**Dmel\CG1578, ATP-binding domain-containing protein 4, Drosophila melanogaster**

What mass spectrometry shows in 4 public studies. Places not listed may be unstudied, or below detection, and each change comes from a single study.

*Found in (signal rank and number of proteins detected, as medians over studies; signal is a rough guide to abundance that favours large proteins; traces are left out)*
head: no. 2300 of 5800 (2 studies, 2300 to 2400)
prepupa: no. 3000 of 6900 (1 study)
larva: no. 3100 of 5000 (1 study)

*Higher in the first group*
POLγ exonuclease-deficient mtDNA mutator vs tamas wild-type control, in fat body of third instar Drosophila melanogaster larvae: 2.5x (n=4)